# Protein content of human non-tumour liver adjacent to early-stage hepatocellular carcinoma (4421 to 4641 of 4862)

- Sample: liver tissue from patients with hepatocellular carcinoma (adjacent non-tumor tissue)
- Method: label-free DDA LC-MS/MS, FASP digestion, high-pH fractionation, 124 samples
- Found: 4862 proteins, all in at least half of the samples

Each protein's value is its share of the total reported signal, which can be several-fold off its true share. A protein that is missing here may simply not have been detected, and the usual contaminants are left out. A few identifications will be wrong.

Gene,Accession,Description,Share (ppm),Found in
ASH2L,Q9UBL3,Set1/Ash2 histone methyltransferase complex subunit ASH2,0.77,82/124
SRR,Q9GZT4,Serine racemase,0.77,77/124
GUCY1A1,Q02108,Guanylate cyclase soluble subunit alpha-1,0.76,85/124
QRICH1,Q2TAL8,Transcriptional regulator QRICH1,0.76,88/124
VIPR1,P32241,Vasoactive intestinal polypeptide receptor 1,0.76,81/124
JPT1,Q9UK76,Jupiter microtubule associated homolog 1,0.76,62/124
UEVLD,Q8IX04,Ubiquitin-conjugating enzyme E2 variant 3,0.76,92/124
ATG16L1,Q676U5,Autophagy-related protein 16-1,0.76,82/124
CIDEB,Q9UHD4,Lipid transferase CIDEB,0.76,68/124
ABLIM3,O94929,Actin-binding LIM protein 3,0.75,79/124
SMAD4,Q13485,Mothers against decapentaplegic homolog 4,0.75,84/124
DBN1,Q16643,Drebrin,0.75,78/124
ANTXR2,P58335,Anthrax toxin receptor 2,0.75,87/124
TP53BP1,Q12888,TP53-binding protein 1,0.75,84/124
PTGS1,P23219,Prostaglandin G/H synthase 1,0.75,79/124
RMC1,Q96DM3,Regulator of MON1-CCZ1 complex,0.75,81/124
GPR180,Q86V85,Integral membrane protein GPR180,0.75,83/124
SLC40A1,Q9NP59,Ferroportin,0.75,79/124
SSU72,Q9NP77,RNA polymerase II subunit A C-terminal domain phosphatase SSU72,0.75,81/124
DTNA,Q9Y4J8,Dystrobrevin alpha,0.74,85/124
STX10,O60499,Syntaxin-10,0.74,85/124
MRPS14,O60783,Small ribosomal subunit protein uS14m,0.74,86/124
PDK3,Q15120,"[Pyruvate dehydrogenase (acetyl-transferring)] kinase isozyme 3, mitochondrial",0.74,90/124
AAR2,Q9Y312,Protein AAR2 homolog,0.73,79/124
NELFCD,Q8IXH7,Negative elongation factor C/D,0.73,78/124
NUFIP2,Q7Z417,FMR1-interacting protein NUFIP2,0.73,75/124
ALG8,Q9BVK2,"Dolichyl pyrophosphate Glc1Man9GlcNAc2 alpha-1,3-glucosyltransferase",0.73,68/124
SPART,Q8N0X7,Spartin,0.73,85/124
HSPA12B,Q96MM6,Heat shock 70 kDa protein 12B,0.73,78/124
SUMF1,Q8NBK3,Formylglycine-generating enzyme,0.73,72/124
TRAF6,Q9Y4K3,TNF receptor-associated factor 6,0.73,81/124
METTL14,Q9HCE5,N(6)-adenosine-methyltransferase non-catalytic subunit METTL14,0.73,80/124
MCMBP,Q9BTE3,Mini-chromosome maintenance complex-binding protein,0.73,92/124
SKAP2,O75563,Src kinase-associated phosphoprotein 2,0.72,84/124
MCL1,Q07820,Induced myeloid leukemia cell differentiation protein Mcl-1,0.72,91/124
DTD1,Q8TEA8,D-aminoacyl-tRNA deacylase 1,0.72,63/124
RBM22,Q9NW64,Pre-mRNA-splicing factor RBM22,0.72,80/124
CNOT3,O75175,CCR4-NOT transcription complex subunit 3,0.72,76/124
ENY2,Q9NPA8,Transcription and mRNA export factor ENY2,0.72,64/124
ATP1B3,P54709,Sodium/potassium-transporting ATPase subunit beta-3,0.72,68/124
TEX2,Q8IWB9,Testis-expressed protein 2,0.72,89/124
PKN1,Q16512,Serine/threonine-protein kinase N1,0.72,77/124
CHMP2B,Q9UQN3,Charged multivesicular body protein 2b,0.71,67/124
MRPS26,Q9BYN8,Small ribosomal subunit protein mS26,0.71,72/124
CBX1,P83916,Chromobox protein homolog 1,0.71,65/124
COBL,O75128,Protein cordon-bleu,0.71,95/124
STAP2,Q9UGK3,Signal-transducing adaptor protein 2,0.71,81/124
FADD,Q13158,FAS-associated death domain protein,0.71,78/124
SHROOM1,Q2M3G4,Protein Shroom1,0.71,69/124
MTR,Q99707,Methionine synthase,0.71,78/124
PRKCB,P05771,Protein kinase C beta type,0.71,67/124
IKBKG,Q9Y6K9,NF-kappa-B essential modulator,0.7,80/124
BORCS5,Q969J3,BLOC-1-related complex subunit 5,0.7,68/124
SMAP1,Q8IYB5,Stromal membrane-associated protein 1,0.7,66/124
MRPS28,Q9Y2Q9,Small ribosomal subunit protein bS1m,0.7,78/124
CNOT10,Q9H9A5,CCR4-NOT transcription complex subunit 10,0.7,76/124
SLC9A9,Q8IVB4,Sodium/hydrogen exchanger 9,0.7,86/124
CD4,P01730,T-cell surface glycoprotein CD4,0.7,77/124
PLPP6,Q8IY26,Polyisoprenoid diphosphate/phosphate phosphohydrolase PLPP6,0.7,89/124
COG6,Q9Y2V7,Conserved oligomeric Golgi complex subunit 6,0.7,75/124
CHCHD6,Q9BRQ6,MICOS complex subunit MIC25,0.69,78/124
TTC4,O95801,Tetratricopeptide repeat protein 4,0.69,87/124
RALBP1,Q15311,RalA-binding protein 1,0.69,82/124
NADK,O95544,NAD kinase,0.69,81/124
PCNP,Q8WW12,PEST proteolytic signal-containing nuclear protein,0.69,70/124
HSPA14,Q0VDF9,Heat shock 70 kDa protein 14,0.69,78/124
STX16,O14662,Syntaxin-16,0.69,86/124
GCH1,P30793,GTP cyclohydrolase 1,0.69,82/124
WIPI1,Q5MNZ9,WD repeat domain phosphoinositide-interacting protein 1,0.68,92/124
PPIC,P45877,Peptidyl-prolyl cis-trans isomerase C,0.68,65/124
ZC3H14,Q6PJT7,Zinc finger CCCH domain-containing protein 14,0.68,79/124
SLC35B2,Q8TB61,Adenosine 3'-phospho 5'-phosphosulfate transporter 1,0.68,78/124
UBL4A,P11441,Ubiquitin-like protein 4A,0.68,64/124
MTMR9,Q96QG7,Myotubularin-related protein 9,0.67,95/124
TIMM22,Q9Y584,Mitochondrial import inner membrane translocase subunit Tim22,0.67,75/124
EPDR1,Q9UM22,Mammalian ependymin-related protein 1,0.67,74/124
KIAA1671,Q9BY89,Uncharacterized protein KIAA1671,0.67,93/124
UBE2J1,Q9Y385,Ubiquitin-conjugating enzyme E2 J1,0.67,92/124
SLC2A9,Q9NRM0,"Solute carrier family 2, facilitated glucose transporter member 9",0.67,70/124
MTMR1,Q13613,Phosphatidylinositol-3-phosphate phosphatase MTMR1,0.66,89/124
F8A1,P23610,40-kDa huntingtin-associated protein,0.66,76/124
MRPS6,P82932,Small ribosomal subunit protein bS6m,0.66,67/124
KIAA0319L,Q8IZA0,Dyslexia-associated protein KIAA0319-like protein,0.66,79/124
POFUT2,Q9Y2G5,GDP-fucose protein O-fucosyltransferase 2,0.66,76/124
TUBGCP3,Q96CW5,Gamma-tubulin complex component 3,0.66,83/124
KIFBP,Q96EK5,KIF-binding protein,0.66,74/124
EXOC6,Q8TAG9,Exocyst complex component 6,0.66,80/124
PDZD11,Q5EBL8,PDZ domain-containing protein 11,0.66,71/124
WDR48,Q8TAF3,WD repeat-containing protein 48,0.65,84/124
RPP30,P78346,Ribonuclease P protein subunit p30,0.65,78/124
EPHB4,P54760,Ephrin type-B receptor 4,0.65,86/124
PIGR,P01833,Polymeric immunoglobulin receptor,0.65,63/124
ABCA1,O95477,Phospholipid-transporting ATPase ABCA1,0.65,93/124
NCF2,P19878,Neutrophil cytosol factor 2,0.65,71/124
ARID1A,O14497,AT-rich interactive domain-containing protein 1A,0.65,71/124
TOP2B,Q02880,DNA topoisomerase 2-beta,0.65,70/124
NUDT16L1,Q9BRJ7,Tudor-interacting repair regulator protein,0.65,82/124
SCYL3,Q8IZE3,Protein-associating with the carboxyl-terminal domain of ezrin,0.65,79/124
ATXN3,P54252,Ataxin-3,0.65,87/124
MRPS25,P82663,Small ribosomal subunit protein mS25,0.65,69/124
PTPRJ,Q12913,Receptor-type tyrosine-protein phosphatase eta,0.64,77/124
RFC3,P40938,Replication factor C subunit 3,0.64,77/124
NBN,O60934,Nibrin,0.64,78/124
STK38L,Q9Y2H1,Serine/threonine-protein kinase 38-like,0.64,87/124
MSH6,P52701,DNA mismatch repair protein Msh6,0.64,80/124
CCDC88A,Q3V6T2,Girdin,0.64,65/124
SPARC,P09486,SPARC,0.63,70/124
SAFB2,Q14151,Scaffold attachment factor B2,0.63,79/124
HEATR5B,Q9P2D3,HEAT repeat-containing protein 5B,0.63,89/124
NT5C3B,Q969T7,7-methylguanosine phosphate-specific 5'-nucleotidase,0.63,86/124
CDC16,Q13042,Cell division cycle protein 16 homolog,0.63,79/124
TBCK,Q8TEA7,TBC domain-containing protein kinase-like protein,0.63,94/124
YBX3,P16989,Y-box-binding protein 3,0.62,70/124
HNF1A,P20823,Hepatocyte nuclear factor 1-alpha,0.62,76/124
CNPY4,Q8N129,Protein canopy homolog 4,0.62,70/124
EFNB1,P98172,Ephrin-B1,0.62,69/124
WWOX,Q9NZC7,WW domain-containing oxidoreductase,0.62,77/124
DNAJC2,Q99543,DnaJ homolog subfamily C member 2,0.62,72/124
HYCC1,Q9BYI3,Hyccin,0.61,83/124
DICER1,Q9UPY3,Endoribonuclease Dicer,0.61,82/124
TRAPPC9,Q96Q05,Trafficking protein particle complex subunit 9,0.61,89/124
NGLY1,Q96IV0,Peptide-N(4)-(N-acetyl-beta-glucosaminyl)asparagine amidase,0.61,68/124
FETUB,Q9UGM5,Fetuin-B,0.61,72/124
IRS1,P35568,Insulin receptor substrate 1,0.6,92/124
RUFY3,Q7L099,Protein RUFY3,0.6,88/124
PUS7,Q96PZ0,Pseudouridylate synthase 7 homolog,0.6,68/124
UNC13D,Q70J99,Protein unc-13 homolog D,0.6,71/124
THOC3,Q96J01,THO complex subunit 3,0.6,75/124
MLX,Q9UH92,Max-like protein X,0.59,72/124
XRN1,Q8IZH2,5'-3' exoribonuclease 1,0.59,82/124
MET,P08581,Hepatocyte growth factor receptor,0.59,76/124
EEPD1,Q7L9B9,Endonuclease/exonuclease/phosphatase family domain-containing protein 1,0.59,68/124
ARHGEF40,Q8TER5,Rho guanine nucleotide exchange factor 40,0.59,74/124
PPIP5K2,O43314,Inositol hexakisphosphate and diphosphoinositol-pentakisphosphate kinase 2,0.59,81/124
GBA2,Q9HCG7,Non-lysosomal glucosylceramidase,0.59,80/124
CXorf38,Q8TB03,Uncharacterized protein CXorf38,0.59,74/124
ATP2C1,P98194,Calcium-transporting ATPase type 2C member 1,0.59,83/124
THAP4,Q8WY91,Peroxynitrite isomerase THAP4,0.59,65/124
HOOK2,Q96ED9,Protein Hook homolog 2,0.59,68/124
HPF1,Q9NWY4,Histone PARylation factor 1,0.59,67/124
RICTOR,Q6R327,Rapamycin-insensitive companion of mTOR,0.59,80/124
NAA25,Q14CX7,"N-alpha-acetyltransferase 25, NatB auxiliary subunit",0.59,79/124
PGLYRP1,O75594,Peptidoglycan recognition protein 1,0.59,85/124
VPS13D,Q5THJ4,Intermembrane lipid transfer protein VPS13D,0.59,75/124
PPIL4,Q8WUA2,Peptidyl-prolyl cis-trans isomerase-like 4,0.59,82/124
PIH1D1,Q9NWS0,PIH1 domain-containing protein 1,0.59,68/124
MINK1,Q8N4C8,Misshapen-like kinase 1,0.58,89/124
IK,Q13123,Protein Red,0.58,76/124
ASAP1,Q9ULH1,"Arf-GAP with SH3 domain, ANK repeat and PH domain-containing protein 1",0.58,69/124
ZC3H18,Q86VM9,Zinc finger CCCH domain-containing protein 18,0.58,71/124
OSBPL2,Q9H1P3,Oxysterol-binding protein-related protein 2,0.58,76/124
PES1,O00541,Pescadillo homolog,0.58,79/124
SLC39A5,Q6ZMH5,Zinc transporter ZIP5,0.58,76/124
CLNS1A,P54105,Methylosome subunit pICln,0.58,77/124
PCMTD1,Q96MG8,Protein-L-isoaspartate O-methyltransferase domain-containing protein 1,0.58,77/124
DNAJC9,Q8WXX5,DnaJ homolog subfamily C member 9,0.58,74/124
ZNF330,Q9Y3S2,Zinc finger protein 330,0.57,76/124
GTPBP3,Q969Y2,"5-taurinomethyluridine-[tRNA] synthase subunit GTPB3, mitochondrial",0.57,74/124
B3GLCT,Q6Y288,"Beta-1,3-glucosyltransferase",0.57,65/124
GSDME,O60443,Gasdermin-E,0.57,70/124
CFD,P00746,Complement factor D,0.57,67/124
CASP4,P49662,Caspase-4,0.56,71/124
PHACTR4,Q8IZ21,Phosphatase and actin regulator 4,0.56,85/124
MTHFD1L,Q6UB35,"Monofunctional C1-tetrahydrofolate synthase, mitochondrial",0.56,63/124
WDR59,Q6PJI9,GATOR2 complex protein WDR59,0.56,75/124
GCC2,Q8IWJ2,GRIP and coiled-coil domain-containing protein 2,0.56,78/124
PIGV,Q9NUD9,"GPI alpha-1,6-mannosyltransferase 2",0.56,65/124
PRKD2,Q9BZL6,Serine/threonine-protein kinase D2,0.56,67/124
SFT2D3,Q587I9,Vesicle transport protein SFT2C,0.56,63/124
C2CD5,Q86YS7,C2 domain-containing protein 5,0.55,87/124
GPRC5C,Q9NQ84,G-protein coupled receptor family C group 5 member C,0.55,76/124
TACC1,O75410,Transforming acidic coiled-coil-containing protein 1,0.55,75/124
PPIG,Q13427,Peptidyl-prolyl cis-trans isomerase G,0.55,65/124
TRAPPC1,Q9Y5R8,Trafficking protein particle complex subunit 1,0.55,86/124
RRP12,Q5JTH9,RRP12-like protein,0.55,79/124
PPP3CB,P16298,Serine/threonine-protein phosphatase 2B catalytic subunit beta isoform,0.55,80/124
MANBA,O00462,Beta-mannosidase,0.54,80/124
AAAS,Q9NRG9,Aladin,0.54,62/124
TFPI,P10646,Tissue factor pathway inhibitor,0.54,68/124
ALDH1A3,P47895,Retinaldehyde dehydrogenase 3,0.54,72/124
PIGS,Q96S52,GPI-anchor transamidase component PIGS,0.54,79/124
HSDL1,Q3SXM5,Inactive hydroxysteroid dehydrogenase-like protein 1,0.54,92/124
WASHC2C,Q9Y4E1,WASH complex subunit 2C,0.54,67/124
ZFAND2B,Q8WV99,AN1-type zinc finger protein 2B,0.54,76/124
TOMM34,Q15785,Mitochondrial import receptor subunit TOM34,0.54,79/124
BLOC1S2,Q6QNY1,Biogenesis of lysosome-related organelles complex 1 subunit 2,0.53,73/124
CCNK,O75909,Cyclin-K,0.53,67/124
TTC9C,Q8N5M4,Tetratricopeptide repeat protein 9C,0.53,74/124
RAB24,Q969Q5,Ras-related protein Rab-24,0.53,72/124
TUBGCP2,Q9BSJ2,Gamma-tubulin complex component 2,0.53,73/124
GOLPH3L,Q9H4A5,Golgi phosphoprotein 3-like,0.53,69/124
TXNL4A,P83876,Thioredoxin-like protein 4A,0.53,68/124
GIPC1,O14908,PDZ domain-containing protein GIPC1,0.53,73/124
UBL7,Q96S82,Ubiquitin-like protein 7,0.53,90/124
ARHGEF16,Q5VV41,Rho guanine nucleotide exchange factor 16,0.53,69/124
DCTN6,O00399,Dynactin subunit 6,0.53,76/124
DAAM1,Q9Y4D1,Disheveled-associated activator of morphogenesis 1,0.53,85/124
RAB29,O14966,Ras-related protein Rab-7L1,0.53,62/124
NOS1AP,O75052,Carboxyl-terminal PDZ ligand of neuronal nitric oxide synthase protein,0.53,87/124
ACE,P12821,Angiotensin-converting enzyme,0.52,72/124
SMARCB1,Q12824,SWI/SNF-related matrix-associated actin-dependent regulator of chromatin subfamily B member 1,0.52,77/124
INPPL1,O15357,"Phosphatidylinositol 3,4,5-trisphosphate 5-phosphatase 2",0.52,80/124
TRAF2,Q12933,TNF receptor-associated factor 2,0.52,64/124
EXOSC10,Q01780,Exosome complex component 10,0.52,75/124
TMEM63B,Q5T3F8,Mechanosensitive cation channel TMEM63B,0.52,67/124
MRPL17,Q9NRX2,Large ribosomal subunit protein bL17m,0.52,80/124
NXN,Q6DKJ4,Nucleoredoxin,0.52,73/124
B3GAT3,O94766,Galactosylgalactosylxylosylprotein 3-beta-glucuronosyltransferase 3,0.52,65/124
OTUD7B,Q6GQQ9,OTU domain-containing protein 7B,0.52,78/124
PCOLCE,Q15113,Procollagen C-endopeptidase enhancer 1,0.51,68/124
MYO1G,B0I1T2,Unconventional myosin-Ig,0.51,76/124
STXBP1,P61764,Syntaxin-binding protein 1,0.51,69/124
TIMM29,Q9BSF4,Mitochondrial import inner membrane translocase subunit Tim29,0.51,64/124
LRRC25,Q8N386,Leucine-rich repeat-containing protein 25,0.51,62/124
ATP7B,P35670,Copper-transporting ATPase 2,0.5,84/124
PTPN9,P43378,Tyrosine-protein phosphatase non-receptor type 9,0.5,75/124
DTNB,O60941,Dystrobrevin beta,0.5,62/124
SDC2,P34741,Syndecan-2,0.5,62/124
POLR2I,P36954,DNA-directed RNA polymerase II subunit RPB9,0.5,63/124
IPO8,O15397,Importin-8,0.5,74/124
ADCK5,Q3MIX3,Uncharacterized aarF domain-containing protein kinase 5,0.5,73/124